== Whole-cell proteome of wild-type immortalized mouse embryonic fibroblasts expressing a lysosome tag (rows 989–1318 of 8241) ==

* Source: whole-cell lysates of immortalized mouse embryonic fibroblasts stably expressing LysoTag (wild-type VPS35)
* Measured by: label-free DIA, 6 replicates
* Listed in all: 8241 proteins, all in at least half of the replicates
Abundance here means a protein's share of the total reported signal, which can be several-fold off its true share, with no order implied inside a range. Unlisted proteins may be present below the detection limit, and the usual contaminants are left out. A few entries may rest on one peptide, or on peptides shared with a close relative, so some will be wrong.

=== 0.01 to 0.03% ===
Abcf1 (ATP-binding cassette sub-family F member 1); Abcf2 (ATP-binding cassette sub-family F member 2); Abracl (Costars family protein ABRACL); Acadm (Medium-chain specific acyl-CoA dehydrogenase, mitochondrial); Acadsb (Short/branched chain specific acyl-CoA dehydrogenase, mitochondrial); Acadvl (Very long-chain specific acyl-CoA dehydrogenase, mitochondrial); Acat2 (Acetyl-CoA acetyltransferase, cytosolic); Acin1 (Apoptotic chromatin condensation inducer in the nucleus); Acot13 (Acyl-coenzyme A thioesterase 13); Acsf2 (Medium-chain acyl-CoA ligase ACSF2, mitochondrial); Adam17 (Disintegrin and metalloproteinase domain-containing protein 17); Adh5 (Alcohol dehydrogenase class-3); Adpgk (ADP-dependent glucokinase); Ahsa1 (Activator of 90 kDa heat shock protein ATPase homolog 1); Aimp2 (Aminoacyl tRNA synthase complex-interacting multifunctional protein 2); Aldh3a2 (Aldehyde dehydrogenase family 3 member A2); Anxa8 (Annexin A8); Api5 (Apoptosis inhibitor 5); Aqp1 (Aquaporin-1); Arf5 (ADP-ribosylation factor 5); Arf6 (ADP-ribosylation factor 6); Arhgap1 (Rho GTPase-activating protein 1); Arl1 (ADP-ribosylation factor-like protein 1); Arl8a (ADP-ribosylation factor-like protein 8A); Arpp19/Ensa (cAMP-regulated phosphoprotein 19); Asns (Asparagine synthetase [glutamine-hydrolyzing]); Atl1/Atl3 (Atlastin-1); Atl3 (Atlastin-3); Atp1b3 (Sodium/potassium-transporting ATPase subunit beta-3).
Atp5mj (ATP synthase F(0) complex subunit j, mitochondrial); Atp6ap1 (V-type proton ATPase subunit S1); Atp6v1a (V-type proton ATPase catalytic subunit A); Atp6v1b2 (V-type proton ATPase subunit B, brain isoform); Atxn2l (Ataxin-2-like protein); Baz1b (Tyrosine-protein kinase BAZ1B); Baz2a (Bromodomain adjacent to zinc finger domain protein 2A); Bcat2 (Branched-chain-amino-acid aminotransferase, mitochondrial); Bsg (Basigin); C4b (Complement C4-B); Cad (Multifunctional protein CAD); Camk2d (Calcium/calmodulin-dependent protein kinase type II subunit delta); Cavin3 (Caveolae-associated protein 3); Cc2d1b (Coiled-coil and C2 domain-containing protein 1B); Ccdc71 (Coiled-coil domain-containing protein 71); Ccn1 (CCN family member 1); Ccn2 (CCN family member 2); Cd109 (CD109 antigen); Cdc5l (Cell division cycle 5-like protein); Cdk4 (Cyclin-dependent kinase 4); Cept1 (Choline/ethanolaminephosphotransferase 1); Chchd2 (Coiled-coil-helix-coiled-coil-helix domain-containing protein 2); Chchd3 (MICOS complex subunit Mic19); Chd5/Chd4 (Chromodomain-helicase-DNA-binding protein 5); Cisd2 (CDGSH iron-sulfur domain-containing protein 2); Clasp1 (CLIP-associating protein 1); Col4a1 (Collagen alpha-1(IV) chain); Col6a1 (Collagen alpha-1(VI) chain); Comt (Catechol O-methyltransferase).
Cope (Coatomer subunit epsilon); Cops5 (COP9 signalosome complex subunit 5); Cops6 (COP9 signalosome complex subunit 6); Cox5b (Cytochrome c oxidase subunit 5B, mitochondrial); Cpsf6 (Cleavage and polyadenylation specificity factor subunit 6); Crkl (Crk-like protein); Ctbp1/Ctbp2 (C-terminal-binding protein 1); Ctnna1 (Catenin alpha-1); Cyb5a (Cytochrome b5); Cyc1 (Cytochrome c1, heme protein, mitochondrial); Cyfip1 (Cytoplasmic FMR1-interacting protein 1); Dad1 (Dolichyl-diphosphooligosaccharide--protein glycosyltransferase subunit DAD1); Dbnl (Drebrin-like protein); Dcakd (Dephospho-CoA kinase domain-containing protein); Decr1 (2,4-dienoyl-CoA reductase [(3E)-enoyl-CoA-producing], mitochondrial); Derl1 (Derlin-1); Dhrs1 (Dehydrogenase/reductase SDR family member 1); Dkc1 (H/ACA ribonucleoprotein complex subunit DKC1); Dnmt1 (DNA (cytosine-5)-methyltransferase 1); Dpysl3 (Dihydropyrimidinase-related protein 3); Drg1/Drg2 (Developmentally-regulated GTP-binding protein 1); Dync1li2 (Cytoplasmic dynein 1 light intermediate chain 2); Echs1 (Enoyl-CoA hydratase, mitochondrial); Eif1 (Eukaryotic translation initiation factor 1); Eif3g (Eukaryotic translation initiation factor 3 subunit G); Eif3j1/Eif3j2 (Eukaryotic translation initiation factor 3 subunit J-A); Eif3k (Eukaryotic translation initiation factor 3 subunit K); Eif3m (Eukaryotic translation initiation factor 3 subunit M); Eif4g2 (Eukaryotic translation initiation factor 4 gamma 2).
Eif5b (Eukaryotic translation initiation factor 5B); Elob (Elongin-B); Emc7 (Endoplasmic reticulum membrane protein complex subunit 7); Enah (Protein enabled homolog); Erap1 (Endoplasmic reticulum aminopeptidase 1); Erh (Enhancer of rudimentary homolog); Erlin2/Erlin1 (Erlin-2); Farsb (Phenylalanine--tRNA ligase beta subunit); Fbn1/Fbn2 (Fibrillin-1); Fhl3 (Four and a half LIM domains protein 3); Fip1l1 (Pre-mRNA 3'-end-processing factor FIP1); Fis1 (Mitochondrial fission 1 protein); Fstl1 (Follistatin-related protein 1); Fxr1 (RNA-binding protein FXR1); G3bp2 (Ras GTPase-activating protein-binding protein 2); Galnt2 (Polypeptide N-acetylgalactosaminyltransferase 2); Gar1 (H/ACA ribonucleoprotein complex subunit 1); Gart (Trifunctional purine biosynthetic protein adenosine-3); Gba1 (Lysosomal acid glucosylceramidase); Get3 (ATPase GET3); Gorasp2 (Golgi reassembly-stacking protein 2); Gps1 (COP9 signalosome complex subunit 1); Gpx8 (Probable glutathione peroxidase 8); Grb2 (Growth factor receptor-bound protein 2); Gspt1 (Eukaryotic peptide chain release factor GTP-binding subunit ERF3A); Gstm1/Gstm2/Gstm5 (Glutathione S-transferase Mu 1); H2-Q10/H2-D1/H2-K1/… (H-2 class I histocompatibility antigen, Q10 alpha chain); Hadh (Hydroxyacyl-coenzyme A dehydrogenase, mitochondrial); Hars1/Hars2 (Histidine--tRNA ligase, cytoplasmic).
Hcfc1 (Host cell factor 1); Hexa (Beta-hexosaminidase subunit alpha); Hmox1 (Heme oxygenase 1); Hprt1 (Hypoxanthine-guanine phosphoribosyltransferase); Iars1 (Isoleucine--tRNA ligase, cytoplasmic); Ifi204 (Interferon-activable protein 204); Ifi211/Ifi205a (Interferon-activable protein 211); Ifit1 (Antiviral innate immune response effector IFIT1); Igf2bp1 (Insulin-like growth factor 2 mRNA-binding protein 1); Ikbip (Inhibitor of nuclear factor kappa-B kinase-interacting protein); Itga3 (Integrin alpha-3); Itgav (Integrin alpha-V); Jpt2 (Jupiter microtubule associated homolog 2); Kif5c/Kif5b (Kinesin heavy chain isoform 5C); Krt19/Krt15/Krt14/… (Keratin, type I cytoskeletal 19); Lamtor1 (Ragulator complex protein LAMTOR1); Larp1 (La-related protein 1); Larp4 (La-related protein 4); Limd2/Lima1 (LIM domain-containing protein 2); Lin7c (Protein lin-7 homolog C); Lnpep (Leucyl-cystinyl aminopeptidase); Lonp1 (Lon protease homolog, mitochondrial); Loxl1 (Lysyl oxidase homolog 1); Lrpprc (Leucine-rich PPR motif-containing protein, mitochondrial); Lsm4 (U6 snRNA-associated Sm-like protein LSm4); Lsm8 (U6 snRNA-associated Sm-like protein LSm8); Ltbp1 (Latent-transforming growth factor beta-binding protein 1); Lxn (Latexin); Macf1 (Microtubule-actin cross-linking factor 1, isoforms 1/2/3/4).
Mad2l1 (Mitotic spindle assembly checkpoint protein MAD2A); Magt1 (Dolichyl-diphosphooligosaccharide--protein glycosyltransferase subunit MAGT1); Map6 (Microtubule-associated protein 6); Mapk3 (Mitogen-activated protein kinase 3); Mbnl2 (Muscleblind-like protein 2); Mgp (Matrix Gla protein); Mme (Neprilysin); Mob4 (MOB-like protein phocein); Mprip (Myosin phosphatase Rho-interacting protein); Mrc2 (C-type mannose receptor 2); Mreg (Melanoregulin); Msto1 (Protein misato homolog 1); Mta1/Mta3 (Metastasis-associated protein MTA1); Mta2 (Metastasis-associated protein MTA2); Mtarc2 (Mitochondrial amidoxime reducing component 2); Mtch1 (Mitochondrial carrier homolog 1); Mtch2 (Mitochondrial carrier homolog 2); Mvp (Major vault protein); Myef2 (Myelin expression factor 2); Myg1 (MYG1 exonuclease); Naa15 (N-alpha-acetyltransferase 15, NatA auxiliary subunit); Nans (N-acetylneuraminate-9-phosphate synthase); Napa (Alpha-soluble NSF attachment protein); Nasp (Nuclear autoantigenic sperm protein); Naxe (NAD(P)H-hydrate epimerase); Ncam1 (Neural cell adhesion molecule 1); Ncln (BOS complex subunit NCLN); Ncstn (Nicastrin); Ndufa10 (NADH dehydrogenase [ubiquinone] 1 alpha subcomplex subunit 10, mitochondrial).
Ndufa2 (NADH dehydrogenase [ubiquinone] 1 alpha subcomplex subunit 2); Ndufa9 (NADH dehydrogenase [ubiquinone] 1 alpha subcomplex subunit 9, mitochondrial); Ndufb4 (NADH dehydrogenase [ubiquinone] 1 beta subcomplex subunit 4); Ndufs2 (NADH dehydrogenase [ubiquinone] iron-sulfur protein 2, mitochondrial); Ndufs5 (NADH dehydrogenase [ubiquinone] iron-sulfur protein 5); Ndufv1 (NADH dehydrogenase [ubiquinone] flavoprotein 1, mitochondrial); Ndufv2 (NADH dehydrogenase [ubiquinone] flavoprotein 2, mitochondrial); Nhlrc2 (NHL repeat-containing protein 2); Nit2 (Omega-amidase NIT2); Nmt1 (Glycylpeptide N-tetradecanoyltransferase 1); Nomo1 (BOS complex subunit NOMO1); Nptn (Neuroplastin); Nras/Kras (GTPase NRas); Nrm (Nurim); Nsf (Vesicle-fusing ATPase); Nudt21 (Cleavage and polyadenylation specificity factor subunit 5); Nup155 (Nuclear pore complex protein Nup155); Nup85 (Nuclear pore complex protein Nup85); Ostc (Oligosaccharyltransferase complex subunit OSTC); Otub1 (Ubiquitin thioesterase OTUB1); P3h1 (Prolyl 3-hydroxylase 1); Pacsin2 (Protein kinase C and casein kinase substrate in neurons protein 2); Parp3 (Protein mono-ADP-ribosyltransferase PARP3); Parva (Alpha-parvin); Pbk (Lymphokine-activated killer T-cell-originated protein kinase); Pcnp (PEST proteolytic signal-containing nuclear protein); Pdap1 (28 kDa heat- and acid-stable phosphoprotein); Pdcd10 (Programmed cell death protein 10); Pdia5 (Protein disulfide-isomerase A5).
Pdxdc1 (Pyridoxal-dependent decarboxylase domain-containing protein 1); Pes1 (Pescadillo homolog); Pfas (Phosphoribosylformylglycinamidine synthase); Pgrmc2 (Membrane-associated progesterone receptor component 2); Phf5a (PHD finger-like domain-containing protein 5A); Plaa (Phospholipase A-2-activating protein); Plp2 (Proteolipid protein 2); Por (NADPH--cytochrome P450 reductase); Postn (Periostin); Ppid (Peptidyl-prolyl cis-trans isomerase D); Ppil1 (Peptidyl-prolyl cis-trans isomerase-like 1); Ppm1g (Protein phosphatase 1G); Ppp1r12a (Protein phosphatase 1 regulatory subunit 12A); Pqbp1 (Polyglutamine-binding protein 1); Preb (Guanine nucleotide-exchange factor SEC12); Prkar2a (cAMP-dependent protein kinase type II-alpha regulatory subunit); Prpf6 (Pre-mRNA-processing factor 6); Prps2/Prps1 (Ribose-phosphate pyrophosphokinase 2); Prrc2c (Protein PRRC2C); Psip1 (PC4 and SFRS1-interacting protein); Psmd5 (26S proteasome non-ATPase regulatory subunit 5); Pspc1 (Paraspeckle component 1); Ptk7 (Inactive tyrosine-protein kinase 7); Ptpn1 (Tyrosine-protein phosphatase non-receptor type 1); Pygb (Glycogen phosphorylase, brain form); Qars1 (Glutamine--tRNA ligase); Qki (KH domain-containing RNA-binding protein QKI); Rab1b (Ras-related protein Rab-1B); Rab33b (Ras-related protein Rab-33B).
Rab8b (Ras-related protein Rab-8B); Rad23a/Rad23b (UV excision repair protein RAD23 homolog A); Ranbp2 (E3 SUMO-protein ligase RanBP2); Rap1b (Ras-related protein Rap-1b); Rap2b/Rap2a/Rap2c (Ras-related protein Rap-2b); Rbm25 (RNA-binding protein 25); Rbms2 (RNA-binding motif, single-stranded-interacting protein 2); Rbms3/Rbms1 (RNA-binding motif, single-stranded-interacting protein 3); Rbx1 (E3 ubiquitin-protein ligase RBX1); Rcc1 (Regulator of chromosome condensation); Rer1 (Protein RER1); Rexo2 (Oligoribonuclease, mitochondrial); Rhog (Rho-related GTP-binding protein RhoG); Rigi (Antiviral innate immune response receptor RIG-I); Rpa1 (Replication protein A 70 kDa DNA-binding subunit); Rpa2 (Replication protein A 32 kDa subunit); Rrm1 (Ribonucleoside-diphosphate reductase large subunit); Rrm2 (Ribonucleoside-diphosphate reductase subunit M2); RTRAF (RNA transcription, translation and transport factor protein); S100a10 (Protein S100-A10); S100a11 (Protein S100-A11); Sacm1l (Phosphatidylinositol-3-phosphatase SAC1); Safb/Safb2 (Scaffold attachment factor B1); Sar1b (Small COPII coat GTPase SAR1B); Sec11a (Signal peptidase complex catalytic subunit SEC11A); Sec16a (Protein transport protein Sec16A); Sec22b (Vesicle-trafficking protein SEC22b); Sec23b (Protein transport protein Sec23B); Sec31b (Protein transport protein Sec31B).
Sec63 (Translocation protein SEC63 homolog); Septin9 (Septin-9); Sf3a2 (Splicing factor 3A subunit 2); Sf3a3 (Splicing factor 3A subunit 3); Sf3b6 (Splicing factor 3B subunit 6); Sfxn1 (Sideroflexin-1); Sgta (Small glutamine-rich tetratricopeptide repeat-containing protein alpha); Sh3bgrl3 (SH3 domain-binding glutamic acid-rich-like protein 3); Sh3gl1 (Endophilin-A2); Slc1a6 (Excitatory amino acid transporter 4); Slc25a1 (Tricarboxylate transport protein, mitochondrial); Slc25a24 (Mitochondrial adenyl nucleotide antiporter SLC25A24); Slc29a1 (Equilibrative nucleoside transporter 1); Slc2a1 (Solute carrier family 2, facilitated glucose transporter member 1); Smarcb1 (SWI/SNF-related matrix-associated actin-dependent regulator of chromatin subfamily B member 1); Smarcc1/Smarcc2 (SWI/SNF complex subunit SMARCC1); Smc1a (Structural maintenance of chromosomes protein 1A); Smc4 (Structural maintenance of chromosomes protein 4); Sntb2 (Beta-2-syntrophin); Snw1 (SNW domain-containing protein 1); Snx7 (Sorting nexin-7); Son (Protein SON); Spcs1 (Signal peptidase complex subunit 1); Spr (Sepiapterin reductase); Sqor (Sulfide:quinone oxidoreductase, mitochondrial); Srp68 (Signal recognition particle subunit SRP68); Srpra (Signal recognition particle receptor subunit alpha); Srprb (Signal recognition particle receptor subunit beta); Srrt (Serrate RNA effector molecule homolog).
Srsf9 (Serine/arginine-rich splicing factor 9); Ssr3 (Translocon-associated protein subunit gamma); Stom (Stomatin); Tapbp (Tapasin); Tcof1 (Treacle protein); Thop1 (Thimet oligopeptidase); Timm13 (Mitochondrial import inner membrane translocase subunit Tim13); Timm50 (Mitochondrial import inner membrane translocase subunit TIM50); Tmco1 (Calcium load-activated calcium channel); Tmem126a (Transmembrane protein 126A); Tmem263 (Transmembrane protein 263); Tmem33 (Transmembrane protein 33); Tnpo1/Tnpo2 (Transportin-1); Tomm40 (Mitochondrial import receptor subunit TOM40 homolog); Tomm70 (Mitochondrial import receptor subunit TOM70); Top2b (DNA topoisomerase 2-beta); Tpp2 (Tripeptidyl-peptidase 2); Tra2a (Transformer-2 protein homolog alpha); Trappc11 (Trafficking protein particle complex subunit 11); Tsn (Translin); Tut7 (Terminal uridylyltransferase 7); Twf1 (Twinfilin-1); Txnrd1 (Thioredoxin reductase 1, cytoplasmic); U2af1l4/U2af1 (Splicing factor U2AF 26 kDa subunit); Ube2l3 (Ubiquitin-conjugating enzyme E2 L3); Ube2m (NEDD8-conjugating enzyme Ubc12); Ubr4 (E3 ubiquitin-protein ligase UBR4); Ubr5 (E3 ubiquitin-protein ligase UBR5); Ubxn1 (UBX domain-containing protein 1).
Uchl5 (Ubiquitin carboxyl-terminal hydrolase isozyme L5); Uqcrfs1 (Cytochrome b-c1 complex subunit Rieske, mitochondrial); Uso1 (General vesicular transport factor p115); Usp5 (Ubiquitin carboxyl-terminal hydrolase 5); Usp9x (Ubiquitin carboxyl-terminal hydrolase 9X); Vasp (Vasodilator-stimulated phosphoprotein); Vps29 (Vacuolar protein sorting-associated protein 29); Vwa5a (von Willebrand factor A domain-containing protein 5A); Wasf2 (Actin-binding protein WASF2); Yars1 (Tyrosine--tRNA ligase, cytoplasmic); Ybx3 (Y-box-binding protein 3).